**p-Tolyl glucuronide**

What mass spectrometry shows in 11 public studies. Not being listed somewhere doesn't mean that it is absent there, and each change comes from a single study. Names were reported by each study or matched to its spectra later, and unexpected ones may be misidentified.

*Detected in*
  blood serum (Mus musculus): 3 studies
  kidney (Mus musculus): 2 studies
  liver (Mus musculus): 2 studies
  blood plasma (Bos taurus): 1 study
  uterine fluid (Bos taurus): 1 study
  urine (Homo sapiens): 1 study
  blood serum (Homo sapiens): 1 study
  lung (Mus musculus): 1 study
  blood serum (Mus musculus with Pseudomonas aeruginosa): 1 study
  cecal contents (Mus musculus with Bacteroides thetaiotaomicron with Clostridium sporogenes with Escherichia coli): 1 study
  cecal contents (Mus musculus with Bacteroides thetaiotaomicron with Clostridium sporogenes with Escherichia coli with Clostridioides difficile): 1 study
  esophageal epithelium (Rattus norvegicus): 1 study

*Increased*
  serum of 15-month-old male mice; 16 h fast vs fed, wild type: 10x (n=6)
  serum of 15-month-old male mice; 16 h fast vs fed, SIRT1 overexpression: 6.9x (n=7)
  serum of 15-month-old male mice; 4 h fast vs fed, SIRT1 overexpression: 3x (n=7)
  serum of 15-month-old male mice; 16 h fast vs fed, SIRT6 overexpression: 5.3x (n=6)
  serum of 15-month-old male mice; 4 h fast vs fed, SIRT6 overexpression: 3.5x (n=6)

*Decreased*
  esophageal epithelium of ESCC-bearing zinc-deficient male rats; zinc gluconate treatment vs untreated: 2.4x (n=7)